**PF3D7_0319400 – Kinesin-8, putative in Plasmodium falciparum**

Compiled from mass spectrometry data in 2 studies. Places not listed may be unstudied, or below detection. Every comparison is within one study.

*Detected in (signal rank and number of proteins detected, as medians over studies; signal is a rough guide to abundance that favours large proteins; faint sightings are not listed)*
gametocytes — no. 1700 of 4300 (1 study)
cultured cells — no. 2100 of 3900 (2 studies, 2000 to 2200)

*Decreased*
GD1 knockout vs wild type, day 3 — Plasmodium falciparum gametocytes in cultured human red blood cells — 1.5x (n=5)
DPL deletion vs wild type, day 12 — Plasmodium falciparum IGP2 gametocytes in cultured human red blood cells — 1.8x (n=4)